== Rp1l1, Retinitis pigmentosa 1-like 1 protein, Mus musculus [Q8CGM2] ==

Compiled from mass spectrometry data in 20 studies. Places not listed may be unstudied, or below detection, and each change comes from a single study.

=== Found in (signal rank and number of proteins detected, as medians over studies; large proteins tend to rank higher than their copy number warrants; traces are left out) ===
cortical GFP-negative cells: rank 920 of 4700 (1 study)
retina: rank 2000 of 4500 (11 studies, middle half 1200 to 2500)
neural retina: rank 2500 of 6200 (2 studies, 2200 to 2900)
kidney tubules: rank 2700 of 5600 (1 study)
frontal cortex: rank 2700 of 4200 (1 study)

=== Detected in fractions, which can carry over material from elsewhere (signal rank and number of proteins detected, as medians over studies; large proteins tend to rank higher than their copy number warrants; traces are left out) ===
retina photoreceptor segments, photoreceptor segments: rank 290 of 3000 (1 study)
retina, membranes: rank 660 of 4200 (1 study)
retina outer nuclear layer, outer nuclear layer: rank 680 of 3200 (1 study)
cerebellum, synaptic membranes: rank 900 of 3000 (1 study)

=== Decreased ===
AdipoR1 knockout vs wild type [neural retina of mice]: 2x (n=6)
Ddx41 KI/KI knock-in vs wild type [retina of mice]: 1.6x (n=3)

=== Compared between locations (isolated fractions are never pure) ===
GFP-positive interneurons vs GFP-negative cells, both sham [Mus musculus]: 2.1x lower (n=6)
outer nuclear layer vs photoreceptor segments, in control mice [Mus musculus]: 3x lower (n=6)